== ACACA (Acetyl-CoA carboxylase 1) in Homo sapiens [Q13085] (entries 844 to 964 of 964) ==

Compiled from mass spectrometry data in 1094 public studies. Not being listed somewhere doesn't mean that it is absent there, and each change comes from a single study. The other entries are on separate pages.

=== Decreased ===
• 500 nM brequinar (7 days) vs DMSO [human PaTu-8902 pancreatic cancer cells]: 1.5x (n=3)
• 5 uM brequinar (7 days) vs DMSO [human PaTu-8902 pancreatic cancer cells]: 1.5x (n=3)
• day 3 vs day 0 of neuronal induction, 2D culture [human ReNcell neural stem cells differentiated into neurons]: 1.7x (n=2)
• day 8 vs day 0 of neuronal induction, 2D culture [human ReNcell neural stem cells differentiated into neurons]: 1.5x (n=2)
• day 18 vs day 0 of neuronal induction, 2D culture [human ReNcell neural stem cells differentiated into neurons]: 1.5x (n=2)
• CTCF degradation by IAA (48 h) vs untreated [human SEM B-cell acute lymphoblastic leukemia cells carrying an auxin-inducible degron on CTCF]: 1.3x (n=3)
• 10 µM TBBPA vs DMSO (8 days) [in vitro differentiated human SGBS adipocytes]: 2.2x (n=4)
• 10 µM TCBPA vs DMSO (8 days) [in vitro differentiated human SGBS adipocytes]: 1.7x (n=4)
• 8 days vs 0 min of differentiation [human pluripotent stem cells differentiating into cerebral organoids]: 1.4x (n=4)
• FB23-2 (8 µM, 24 h) vs DMSO [patient-derived SU-DIPGXIII diffuse midline glioma cells]: 4.4x (n=3)
• oxaliplatin vs untreated, both with OGT knockdown [human SW620 colorectal cancer cells]: 32x (n=3)
• PMA-differentiated M0 macrophages vs undifferentiated THP-1 monocytes [PMA-differentiated human THP-1 macrophages vs human THP-1 cells]: 2.7x (n=3)
• temozolomide for 6 days vs untreated [human U251 glioblastoma cells under continuous temozolomide treatment]: 1.6x (n=5)
• H2O2 (20 min) vs untreated [chromatin fraction of human U2OS cells]: 2x (n=4)
• reconditioning with whole blood vs decellularized [tissue-engineered human veins]: 1.3x (n=15)

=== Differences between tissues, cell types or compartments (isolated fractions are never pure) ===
• late vs early endosomes, infected without amphotericin B [Homo sapiens A549 cells]: 1.6x higher (n=3)
• primary adipocytes vs stromal vascular fraction [Homo sapiens]: 7.1x higher (n=7)
• milk fat globule membrane fraction vs intact milk fat globules [washed milk fat globules from human breast milk]: 2.5x higher (n=12)
• nucleus vs cytosol, resting cells [Homo sapiens CD4+ T cells]: 3.9x lower (n=3)
• membrane/organelle fraction vs cytosol, resting cells [Homo sapiens CD4+ T cells]: 3.7x lower (n=3)
• nucleus vs cytoplasm in mock-infected cells [Homo sapiens cultured cells]: 59x lower (n=4)
• exomeres vs extracellular vesicle pellet, 2D culture [conditioned medium of human DiFi colorectal cancer cells]: quantified only in EV pellet 2D (n=3)
• supermeres vs extracellular vesicle pellet, 2D culture [conditioned medium of human DiFi colorectal cancer cells]: quantified only in EV pellet 2D (n=3)
• exomeres vs extracellular vesicle pellet, 3D culture [conditioned medium of human DiFi colorectal cancer cells]: quantified only in EV pellet 3D (n=3)
• supermeres vs extracellular vesicle pellet, 3D culture [conditioned medium of human DiFi colorectal cancer cells]: quantified only in EV pellet 3D (n=3)
• fibroblasts vs embryonic stem cells [Homo sapiens]: 2x lower (n=3)
• fibroblasts vs iPSCs [Homo sapiens]: 2x lower (n=3)
• foreskin fibroblasts vs H9 embryonic stem cells [Homo sapiens]: 1.9x lower (n=3)
• foreskin fibroblasts vs HS980 embryonic stem cells [Homo sapiens]: 2x lower (n=3)
• nuclear vs cytoplasmic fraction, mock-infected [Homo sapiens foreskin fibroblasts]: 6x lower (n=3)
• nuclear fraction vs cytoplasmic fraction [Homo sapiens HEK293F cells]: 2.2x lower (n=4)
• hepatic stellate cells vs hepatocytes [Homo sapiens]: 2.8x lower (n=3)
• HUVECs vs iPSCs [Homo sapiens]: 2.5x lower (n=3)
• hiPS cells vs HEK293 cells, both carrying inducible KRAB-dCas9 [Homo sapiens]: 2.9x higher (n=3)
• KURAMOCHI vs NIHOVCAR3 cells [Homo sapiens]: 1.5x lower (n=6)
• KURAMOCHI vs CAOV3 cells [Homo sapiens]: 1.5x lower (n=6)
• MoVes vs small EVs [extracellular vesicles from human MDA-MB-231 breast cancer cells]: 5.8x lower (n=3)
• nucleus vs whole cell input [human neural stem cells]: 3.3x lower (n=4)
• nucleus vs cytosol [human neural stem cells]: 4.1x lower (n=4)
• ductal organoids vs exocrine tissue [Homo sapiens]: quantified only in Ductal organoids (n=2)
• islets vs exocrine tissue, non-pregnant [Homo sapiens]: 2.3x higher (n=6)
• RKO cells vs iPSCs [Homo sapiens]: 1.8x lower (n=3)
• extracellular vesicles vs whole cell lysate [Homo sapiens trophectoderm stem cells]: 2.4x lower (n=6)
• whole adipose tissue vs stromal vascular fraction [Homo sapiens]: 6.1x higher (n=7)

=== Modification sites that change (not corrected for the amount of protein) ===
• S1257 phosphorylation (Q13085): 2 µM rosiglitazone vs solvent control [differentiated human SGBS adipocytes at day 12]: 8.6x higher (n=4)
• S1257 phosphorylation (Q13085): differentiated adipocytes (solvent) vs preadipocytes [differentiated human SGBS adipocytes at day 12 vs human SGBS preadipocytes]: 1.8x higher (n=4)
• S1259 phosphorylation (Q13085): MRTX1257 (24 h) vs DMSO [human NCI-H358 lung cancer cells]: 1.8x higher (n=4)
• S1259 phosphorylation (Q13085): ARS-1620 (24 h) vs DMSO [human MIA PaCa-2 pancreatic cancer cells grown in 3D ultra-low adherence culture]: 5.1x higher (n=3)
• S1259 phosphorylation (Q13085): MRTX1257 (24 h) vs DMSO [human MIA PaCa-2 pancreatic cancer cells]: 1.7x higher (n=4)
• S1259 phosphorylation (Q13085): cisplatin for 24 h vs untreated, V5-CT45 cells [human OVCAR5 ovarian cancer cells]: 2.2x lower (n=4)
• S1259 phosphorylation (Q13085): 2 µM rosiglitazone vs solvent control [differentiated human SGBS adipocytes at day 12]: 12x higher (n=4)
• S1259 phosphorylation (Q13085): differentiated adipocytes (solvent) vs preadipocytes [differentiated human SGBS adipocytes at day 12 vs human SGBS preadipocytes]: 2.5x higher (n=4)
• S1259 phosphorylation (Q13085): MRTX1257 (24 h) vs DMSO [human SW837 colorectal cancer cells]: 1.6x higher (n=4)
• S1263 phosphorylation (Q13085): long-term estrogen-deprived (LTED) vs parental, both serum-starved and unstimulated [human MCF7 breast cancer cells]: 57x higher (n=3)
• S1263 phosphorylation (Q13085): 2 µM rosiglitazone vs solvent control [differentiated human SGBS adipocytes at day 12]: 11x higher (n=4)
• S1263 phosphorylation (Q13085): differentiated adipocytes (solvent) vs preadipocytes [differentiated human SGBS adipocytes at day 12 vs human SGBS preadipocytes]: 2.2x higher (n=4)
• S1273 phosphorylation (Q13085): 2 µM rosiglitazone vs solvent control [differentiated human SGBS adipocytes at day 12]: 13x higher (n=4)
• S1273 phosphorylation (Q13085): differentiated adipocytes (solvent) vs preadipocytes [differentiated human SGBS adipocytes at day 12 vs human SGBS preadipocytes]: quantified only in solvent (n=4)
• S23 phosphorylation (Q13085): 10% serum (10 min) vs untreated [human DLD-1 cells]: 60x higher (n=4)
• S23 phosphorylation (Q13085): 10% serum (10 min) vs untreated [human HaCaT cells]: 6.1x higher (n=4)
• S23 phosphorylation (Q13085): 2 µM rosiglitazone vs solvent control [differentiated human SGBS adipocytes at day 12]: 23x higher (n=4)
• S23 phosphorylation (Q13085): 10 µM L41 (72 h) vs untreated [human U251 glioblastoma cells]: 2.8x lower (n=4)
• S23 phosphorylation (Q13085): trametinib (1 µM, 2 h) vs DMSO [human WM239a melanoma cells stably expressing BRAF V600E]: 15x lower (n=4)
• S2327 phosphorylation (Q13085): 10% serum (10 min) vs untreated [human DLD-1 cells]: 2.8x lower (n=4)
• S2343 phosphorylation (Q13085): 10% serum (10 min) vs untreated [human BT-474 cells]: 10x lower (n=4)
• S2343 phosphorylation (Q13085): 4 days vs 0 min of differentiation [human pluripotent stem cells differentiating into cerebral organoids]: 1.5x lower (n=4)
• S2343 phosphorylation (Q13085): 8 days vs 0 min of differentiation [human pluripotent stem cells differentiating into cerebral organoids]: 1.4x lower (n=4)
• S25 phosphorylation (Q13085): CT45 siRNA vs control siRNA, untreated [human 59M ovarian cancer cells]: 1.8x lower (n=4)
• S25 phosphorylation (Q13085): MRTX1257 (72 h) vs DMSO [human NCI-H358 lung cancer cells]: 1.9x lower (n=4)
• S25 phosphorylation (Q13085): long-term estrogen-deprived (LTED) vs parental, both serum-starved and unstimulated [human MCF7 breast cancer cells]: 5.6x higher (n=3)
• S25 phosphorylation (Q13085): long-term estrogen-deprived (LTED) cells in their own estrogen-free medium vs parental cells in normal medium [human MCF7 breast cancer cells]: 6.3x higher (n=3)
• S25 phosphorylation (Q13085): okadaic acid vs untreated [human retinal pigment epithelial cells]: 2.2x lower (n=3)
• S25 phosphorylation (Q13085): DYRK1A(WT)-SFB overexpression vs parental [human RPE-1 retinal pigment epithelial cells]: 1.5x higher (n=4)
• S25 phosphorylation (Q13085): kinase-dead DYRK1A(K188R)-SFB vs wild-type DYRK1A-SFB overexpression [human RPE-1 retinal pigment epithelial cells]: 1.9x lower (n=4)
• S25 phosphorylation (Q13085): 2 µM rosiglitazone vs solvent control [differentiated human SGBS adipocytes at day 12]: 34x higher (n=4)
• S25 phosphorylation (Q13085): differentiated adipocytes (solvent) vs preadipocytes [differentiated human SGBS adipocytes at day 12 vs human SGBS preadipocytes]: 4.1x higher (n=4)
• S29 phosphorylation (Q13085): CT45 siRNA vs control siRNA, untreated [human 59M ovarian cancer cells]: 1.8x lower (n=4)
• S29 phosphorylation (Q13085): MRTX1257 (72 h) vs DMSO [human NCI-H358 lung cancer cells]: 1.5x lower (n=4)
• S29 phosphorylation (Q13085): 10% serum (10 min) vs untreated [human HaCaT cells]: 8.1x lower (n=4)
• S29 phosphorylation (Q13085): vvDD-IL2 vaccinia virus infection vs mock [human PANC-1 pancreatic carcinoma cells]: 1.4x lower (n=4)
• S29 phosphorylation (Q13085): okadaic acid vs untreated [human retinal pigment epithelial cells]: 4.7x lower (n=3)
• S29 phosphorylation (Q13085): DYRK1A(WT)-SFB overexpression vs parental [human RPE-1 retinal pigment epithelial cells]: 1.4x higher (n=4)
• S29 phosphorylation (Q13085): kinase-dead DYRK1A(K188R)-SFB vs wild-type DYRK1A-SFB overexpression [human RPE-1 retinal pigment epithelial cells]: 1.7x lower (n=4)
• S29 phosphorylation (Q13085): 2 µM rosiglitazone vs solvent control [differentiated human SGBS adipocytes at day 12]: 18x higher (n=4)
• S29 phosphorylation (Q13085): differentiated adipocytes (solvent) vs preadipocytes [differentiated human SGBS adipocytes at day 12 vs human SGBS preadipocytes]: 4.5x higher (n=4)
• S29 phosphorylation (Q13085): SCF (30 min) vs untreated [human skin-derived mast cells cultured from skin]: quantified only in SCF 30 min (n=3)
• S29 phosphorylation (Q13085): SCF (30 min) vs untreated [human skin-derived mast cells cultured from foreskin tissue]: quantified only in SCF 30 min (n=3)
• S48 phosphorylation (Q13085): Humanin (200 nM, 12 h) vs untreated [patient-derived glioblastoma stem-like cells grown in culture]: 2.3x lower (n=3)
• S48 phosphorylation (Q13085): 10% serum (10 min) vs untreated [human ML-1 cells]: 39x higher (n=4)
• S488 phosphorylation (Q13085): long-term estrogen-deprived (LTED) vs parental, both serum-starved and unstimulated [human MCF7 breast cancer cells]: 3.8x higher (n=3)
• S488 phosphorylation (Q13085): long-term estrogen-deprived (LTED) cells in their own estrogen-free medium vs parental cells in normal medium [human MCF7 breast cancer cells]: 6.4x higher (n=3)
• S5 phosphorylation (Q13085): RICTOR shRNA vs scrambled shRNA, both not irradiated [human ACHN kidney cancer cells with RICTOR shRNA vs human ACHN kidney cancer cells with scrambled shRNA]: 4.6x higher (n=4)
• S5 phosphorylation (Q13085): 10% serum (10 min) vs untreated [human cardiac myocytes (HCM) in culture]: 2.8x higher (n=4)
• S5 phosphorylation (Q13085): 10% serum (10 min) vs untreated [human DLD-1 cells]: 1.7x higher (n=4)
• S5 phosphorylation (Q13085): Salmonella infection for 2 h vs 30 min [human HCT116 cells]: 1.9x lower (n=3)
• S5 phosphorylation (Q13085): LB-100 (4 µM, 12 h) vs untreated [human SW-480 colorectal adenocarcinoma cells]: 3.2x higher (n=4)
• S50 phosphorylation (Q13085): DYRK1A shRNA vs scramble control, both with doxycycline for 72 h [human U251 glioblastoma cells carrying doxycycline-inducible shRNA]: 13x lower (n=4)
• S756 phosphorylation (Q13085): 10% serum (10 min) vs untreated [human BT-474 cells]: 3.5x higher (n=4)
• S78 phosphorylation (Q13085): 10% serum (10 min) vs untreated [human HaCaT cells]: 21x higher (n=4)
• S78 phosphorylation (Q13085): 10% serum (10 min) vs untreated [human HepG2 cells]: 1.9x higher (n=4)
• S80 phosphorylation (Q13085): hypoxia and glucose deprivation vs normoxia and glucose-replete [human 5637 bladder cancer cells]: 6.2x higher (n=3)
• S80 phosphorylation (Q13085): 10% serum (10 min) vs untreated [human DLD-1 cells]: 1.7x higher (n=4)
• S80 phosphorylation (Q13085): 10% serum (10 min) vs untreated [human HaCaT cells]: 4.1x higher (n=4)
• S80 phosphorylation (Q13085): cardiac progenitor cell EVs (30 min) vs PBS [human HMEC-1 microvascular endothelial cells]: 1.7x lower (n=3)
• S80 phosphorylation (Q13085): long-term estrogen-deprived (LTED) vs parental, both serum-starved and unstimulated [human MCF7 breast cancer cells]: 5.9x higher (n=3)
• S80 phosphorylation (Q13085): tamoxifen-resistant (TAMR) vs parental, both serum-starved and unstimulated [human MCF7 breast cancer cells]: 8x higher (n=3)
• S80 phosphorylation (Q13085): long-term estrogen-deprived (LTED) cells in their own estrogen-free medium vs parental cells in normal medium [human MCF7 breast cancer cells]: 6.8x higher (n=3)
• S80 phosphorylation (Q13085): 500 nM HSND80 (4 h) vs DMSO [human MDA-MB-231 breast cancer cells]: 1.8x lower (n=4)
• S80 phosphorylation (Q13085): 10% serum (10 min) vs untreated [human ML-1 cells]: 2.4x higher (n=4)
• S80 phosphorylation (Q13085): cisplatin for 24 h vs untreated, V5 control cells [human OVCAR5 ovarian cancer cells]: 2.2x lower (n=4)
• S80 phosphorylation (Q13085): cisplatin for 24 h vs untreated, V5-CT45 cells [human OVCAR5 ovarian cancer cells]: 2.4x lower (n=4)
• S80 phosphorylation (Q13085): USP7 inhibitor (2 h) vs untreated [human retinal pigment epithelial cells]: 3.6x lower (n=3)
• S80 phosphorylation (Q13085): USP7 inhibitor (4 h) vs untreated [human retinal pigment epithelial cells]: 3.4x lower (n=2)
• S80 phosphorylation (Q13085): kinase-dead DYRK1A(K188R)-SFB vs wild-type DYRK1A-SFB overexpression [human RPE-1 retinal pigment epithelial cells]: 1.5x lower (n=4)
• S80 phosphorylation (Q13085): 2 µM rosiglitazone vs solvent control [differentiated human SGBS adipocytes at day 12]: quantified only in rosiglitazone (n=4)
• S80 phosphorylation (Q13085): differentiated adipocytes (solvent) vs preadipocytes [differentiated human SGBS adipocytes at day 12 vs human SGBS preadipocytes]: quantified only in preadipocytes (n=4)
• S80 phosphorylation (Q13085): 8 days vs 0 min of differentiation [human pluripotent stem cells differentiating into cerebral organoids]: 1.6x lower (n=4)
• S80 phosphorylation (Q13085): hypoxia and glucose deprivation vs normoxia and glucose-replete [human T24 bladder cancer cells]: 5x higher (n=3)
• S80 phosphorylation (Q13085): hypertonic shock for 5 min vs untreated control [human WTC11 induced pluripotent stem cells in pluripotency medium]: 10x higher (n=4)
• T1265 phosphorylation (Q13085): 2 µM rosiglitazone vs solvent control [differentiated human SGBS adipocytes at day 12]: 12x higher (n=4)
• T1265 phosphorylation (Q13085): differentiated adipocytes (solvent) vs preadipocytes [differentiated human SGBS adipocytes at day 12 vs human SGBS preadipocytes]: 2.6x higher (n=4)